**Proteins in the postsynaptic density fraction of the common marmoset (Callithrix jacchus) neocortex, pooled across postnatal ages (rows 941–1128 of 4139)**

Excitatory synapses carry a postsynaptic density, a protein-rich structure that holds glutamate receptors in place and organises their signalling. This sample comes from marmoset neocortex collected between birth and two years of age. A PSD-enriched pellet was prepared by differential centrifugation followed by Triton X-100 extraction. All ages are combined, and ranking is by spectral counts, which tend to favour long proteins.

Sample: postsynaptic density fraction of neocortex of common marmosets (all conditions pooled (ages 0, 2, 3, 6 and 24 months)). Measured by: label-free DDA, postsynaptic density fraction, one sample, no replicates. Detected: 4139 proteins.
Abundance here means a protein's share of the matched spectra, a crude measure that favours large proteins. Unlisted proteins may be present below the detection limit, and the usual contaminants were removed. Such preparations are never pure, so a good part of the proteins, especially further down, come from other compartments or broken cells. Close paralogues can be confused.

id,protein_name,amount (ppm)
gi296210092,cortactin-binding protein 2,280
gi675657891,epsin-2 isoform X1,280
gi296207324,"KH domain-containing, RNA-binding, signal transduction-associated protein 1",270
gi390466050,plasminogen activator inhibitor 1 RNA-binding protein isoform X1,270
gi296194425,"28S ribosomal protein S36, mitochondrial isoform X4",270
gi1060981743,uncharacterized protein KIAA1211 homolog isoform X1,270
gi296202111,"actin, cytoplasmic 2-like",270
gi296191331,"tricarboxylate transport protein, mitochondrial",270
gi1060933510,BTB/POZ domain-containing protein KCTD12 isoform X1,270
gi296218619,stress-induced-phosphoprotein 1,270
gi675664642,ras-related protein Ral-B,270
gi1060963747,arf-GAP with dual PH domain-containing protein 1,270
gi675678750,voltage-dependent L-type calcium channel subunit beta-3 isoform X1,270
gi390475397,"LOW QUALITY PROTEIN: acyl-CoA dehydrogenase family member 9, mitochondrial",270
gi1060943976,"1-phosphatidylinositol 4,5-bisphosphate phosphodiesterase beta-3",270
gi532213481,protein numb homolog isoform 1,270
gi532283150,PALM2-AKAP2 protein isoform 1,270
gi296193259,dynactin subunit 4 isoform X1,270
gi296204889,"aspartate--tRNA ligase, cytoplasmic",270
gi1061017481,oxysterol-binding protein-related protein 8 isoform X1,270
gi296193993,solute carrier family 25 member 46,270
gi1060956882,protein scribble homolog,270
gi532516526,dnaJ homolog subfamily B member 1,270
gi1061012835,cold shock domain-containing protein E1,270
gi390475024,cAMP-dependent protein kinase type II-alpha regulatory subunit isoform X1,270
gi675637929,endophilin-A1 isoform X1,270
gi675675826,LOW QUALITY PROTEIN: coiled-coil domain-containing protein 136,270
gi532510263,60S ribosomal protein L15 isoform 1,270
gi296231445,vacuolar protein sorting-associated protein 4A isoform X1,270
gi675690326,actin-related protein 10,270
gi675670730,leucine-rich repeat-containing protein 40 isoform X1,270
gi532338059,WASH complex subunit FAM21A,270
gi532502453,carbonic anhydrase 4 precursor,270
gi1060935992,carnitine O-acetyltransferase,270
gi1060961372,pleckstrin homology domain-containing family A member 6 isoform X1,270
gi532515318,tropomyosin alpha-4 chain isoform 2,270
gi675691235,regulator of G-protein signaling 6 isoform X3,270
gi296212765,DCC-interacting protein 13-beta isoform X1,270
gi532346505,huntingtin-interacting protein 1-related protein,270
gi296196793,pre-mRNA-splicing factor ATP-dependent RNA helicase DHX15,260
gi296211321,adaptin ear-binding coat-associated protein 1,260
gi675677644,gamma-enolase,260
gi1061020560,ribose-phosphate pyrophosphokinase 1,260
gi390476228,profilin-2 isoform X2,260
gi532522830,rho GTPase-activating protein 23,260
gi1061013297,LOW QUALITY PROTEIN: E3 ubiquitin-protein ligase HECW1,260
gi296197240,histone H1.2,260
gi296190726,NADH dehydrogenase [ubiquinone] 1 alpha subcomplex subunit 8,260
gi532512090,TOM1-like protein 2 isoform 3,260
gi390469009,LOW QUALITY PROTEIN: ral GTPase-activating protein subunit alpha-1,260
gi675665338,disintegrin and metalloproteinase domain-containing protein 23 isoform X1,260
gi1061018386,calcium/calmodulin-dependent protein kinase kinase 2 isoform X1,260
gi1061008204,LOW QUALITY PROTEIN: agrin,260
gi532348827,protein PRRC2A,260
gi296198490,protein lin-7 homolog C,260
gi1060935806,60S ribosomal protein L12,260
gi532290650,AMP deaminase 2 isoform 2,260
gi1060995176,LOW QUALITY PROTEIN: neuroligin-2,260
gi532519948,neural Wiskott-Aldrich syndrome protein,260
gi166831537,"DnaJ homolog, subfamily B, member 2 isoform b (predicted)",260
gi532504387,ruvB-like 2,260
gi296196833,dihydropteridine reductase,260
gi296206295,phosphatidylinositol 5-phosphate 4-kinase type-2 alpha isoform X1,260
gi675644655,cytochrome b-c1 complex subunit 8,260
gi390480372,methyl-CpG-binding protein 2,260
gi296235140,eukaryotic translation initiation factor 2 subunit 3 isoform X1,260
gi675743700,tripartite motif-containing protein 46,260
gi675773837,hyaluronan and proteoglycan link protein 4,260
gi1060963138,core histone macro-H2A.1 isoform X1,260
gi532515268,transketolase isoform 1,260
gi1060942159,phosphatidylinositol-binding clathrin assembly protein isoform X1,260
gi532516200,hemoglobin subunit alpha,260
gi675656549,dolichyl-diphosphooligosaccharide--protein glycosyltransferase subunit 2 isoform X1,250
gi296229315,cell adhesion molecule 3 isoform X1,250
gi1060945490,tuberin isoform X1,250
gi532216297,unconventional myosin-Ic isoform a,250
gi1060956225,armadillo repeat-containing protein 1,250
gi675670877,dnaJ homolog subfamily B member 4,250
gi675709731,ATPase family AAA domain-containing protein 1,250
gi296217690,"ATP synthase subunit beta, mitochondrial",250
gi1236589234,FUS RNA binding protein,250
gi296227579,claudin-11,250
gi390470712,"peroxiredoxin-5, mitochondrial isoform X1",250
gi532334117,potassium voltage-gated channel subfamily KQT member 2 isoform b,250
gi1061016920,LOW QUALITY PROTEIN: poly(rC)-binding protein 2,250
gi296223564,sideroflexin-5,250
gi675643488,rho GTPase-activating protein 26 isoform X1,250
gi675694591,NLR family member X1,250
gi296189985,40S ribosomal protein S6,250
gi296213521,dual specificity mitogen-activated protein kinase kinase 1 isoform X1,250
gi296202685,60S ribosomal protein L23,250
gi675715094,AP-3 complex subunit mu-2,250
gi532507749,nuclease-sensitive element-binding protein 1,250
gi63115346,cytosolic glutathione peroxidase,250
gi1061013112,CUGBP Elav-like family member 2 isoform X17,250
gi398303826,calcineurin subunit B type 1,250
gi532515500,adenylyl cyclase-associated protein 1,250
gi296200465,DNA topoisomerase 1,250
gi1060943466,MAP kinase-activating death domain protein isoform X1,250
gi296215361,LOW QUALITY PROTEIN: exonuclease 3'-5' domain-containing protein 2,250
gi1061019910,ralBP1-associated Eps domain-containing protein 2 isoform X1,250
gi532519798,ubiquitin carboxyl-terminal hydrolase 5 isoform 1,250
gi296196587,OCIA domain-containing protein 1 isoform X1,240
gi1061015836,epidermal growth factor receptor kinase substrate 8 isoform X1,240
gi675690569,serine/threonine-protein phosphatase 2A 56 kDa regulatory subunit epsilon isoform,240
gi296210749,NADH dehydrogenase [ubiquinone] 1 alpha subcomplex subunit 5,240
gi296204183,homer protein homolog 2 isoform X2,240
gi1060995112,sodium/potassium-transporting ATPase subunit beta-2,240
gi166831560,neurexin 2 isoform alpha-1 precursor (predicted),240
gi1060943898,guanine nucleotide-binding protein G(I)/G(S)/G(O) subunit gamma-3,240
gi675727202,LOW QUALITY PROTEIN: tyrosine-protein phosphatase non-receptor type 23,240
gi390458829,eukaryotic translation initiation factor 3 subunit L,240
gi1061008910,FERM domain-containing protein 4A,240
gi532345869,plexin-A4 isoform 1 precursor,240
gi675713156,1-acyl-sn-glycerol-3-phosphate acyltransferase epsilon isoform X1,240
gi296205147,GPI inositol-deacylase isoform X1,240
gi296226375,60S ribosomal protein L24 isoform X1,240
gi296219096,60S acidic ribosomal protein P2 isoform X4,240
gi675725314,guanine nucleotide-binding protein subunit beta-4 isoform X1,240
gi1060963258,PH and SEC7 domain-containing protein 2,240
gi296219546,LOW QUALITY PROTEIN: ubiquitin carboxyl-terminal hydrolase 7,240
gi1061016646,ADP-ribosylation factor 3,240
gi296195612,heat shock 70 kDa protein 4L,240
gi532504907,protein-arginine deiminase type-2,240
gi532218877,matrilin-2 isoform a precursor,240
gi532509319,disco-interacting protein 2 homolog C,240
gi296206929,dolichyl-diphosphooligosaccharide--protein glycosyltransferase 48 kDa subunit,240
gi296222218,gamma-soluble NSF attachment protein isoform X1,240
gi675756476,mitochondrial import inner membrane translocase subunit Tim13,240
gi532511206,protocadherin-1 isoform 2 precursor,240
gi296214900,peptidyl-prolyl cis-trans isomerase FKBP3,240
gi1060974801,fibronectin type III and SPRY domain-containing protein 1,240
gi1060968055,casein kinase II subunit alpha',240
gi296222971,U5 small nuclear ribonucleoprotein 200 kDa helicase,240
gi326368312,paralemmin-2,240
gi1060984328,adenylyl cyclase-associated protein 2,240
gi675752849,gamma-aminobutyric acid receptor-associated protein-like 2,230
gi675703149,membrane-associated phosphatidylinositol transfer protein 1 isoform X1,230
gi1060966993,LOW QUALITY PROTEIN: MTSS1-like protein,230
gi1061000538,wiskott-Aldrich syndrome protein family member 3 isoform X1,230
gi296191617,protein NipSnap homolog 1,230
gi1060967110,inactive hydroxysteroid dehydrogenase-like protein 1,230
gi675765947,"acyl-coenzyme A thioesterase 9, mitochondrial isoform X2",230
gi296217282,hemoglobin subunit beta,230
gi532515580,ras-specific guanine nucleotide-releasing factor 1 isoform 1,230
gi1061020652,neuronal migration protein doublecortin isoform X1,230
gi1061012440,formin-binding protein 1-like isoform X5,230
gi1061005621,protein FAM126B isoform X1,230
gi296190087,NADH dehydrogenase [ubiquinone] 1 beta subcomplex subunit 6 isoform X2,230
gi296207386,neuron-specific calcium-binding protein hippocalcin,230
gi675701540,LOW QUALITY PROTEIN: DNA damage-binding protein 1,230
gi532518045,26S proteasome non-ATPase regulatory subunit 2,230
gi532333199,nucleoside diphosphate kinase 3 precursor,230
gi296203176,growth factor receptor-bound protein 2,230
gi296210220,cyclin-dependent-like kinase 5,230
gi390467397,CD9 antigen,230
gi532330343,microtubule-associated proteins 1A/1B light chain 3A isoform a,230
gi675717412,E3 ubiquitin-protein ligase NEDD4-like isoform X9,230
gi1060973647,40S ribosomal protein S10 isoform X4,230
gi1060944007,"glycogen phosphorylase, muscle form",230
gi1060942885,ras-related protein R-Ras2 isoform X2,230
gi675674052,LOW QUALITY PROTEIN: extended synaptotagmin-2,230
gi1060958752,myelin-associated oligodendrocyte basic protein isoform X1,230
gi296216417,rho guanine nucleotide exchange factor 12 isoform X1,230
gi675708582,vinculin isoform X1,230
gi532511604,BTB/POZ domain-containing protein 17 precursor,230
gi675657056,double-stranded RNA-binding protein Staufen homolog 1 isoform X1,230
gi532503130,annexin A6 isoform 1,230
gi532449775,ubiquitin-associated protein 2-like isoform a,230
gi296218414,pre-mRNA-processing factor 19 isoform X1,230
gi675688272,DNA-(apurinic or apyrimidinic site) lyase,230
gi296213177,vacuolar protein sorting-associated protein 33A isoform X1,230
gi296234784,40S ribosomal protein S5,230
gi296233287,ras-related protein Rab-3A,230
gi296198815,E3 UFM1-protein ligase 1,230
gi675665925,ephrin type-A receptor 4 isoform X1,230
gi532213181,ELAV-like protein 1,230
gi296207491,thyroid hormone receptor-associated protein 3,230
gi1060960517,"LOW QUALITY PROTEIN: spectrin alpha chain, erythrocytic 1",230
gi532209689,"malate dehydrogenase, cytoplasmic isoform 2",230
gi1060973483,"microtubule-associated serine/threonine-protein kinase 3, partial",220
gi296206102,rab GDP dissociation inhibitor beta isoform X1,220
gi532334589,translational activator GCN1,220
gi532340615,"arf-GAP with GTPase, ANK repeat and PH domain-containing protein 1 isoform 2",220
gi675694947,hepatocyte cell adhesion molecule isoform X1,220
gi675683417,ataxin-2 isoform X1,220
gi532447689,transcription intermediary factor 1-beta,220
gi532287072,nodal modulator 1 precursor,220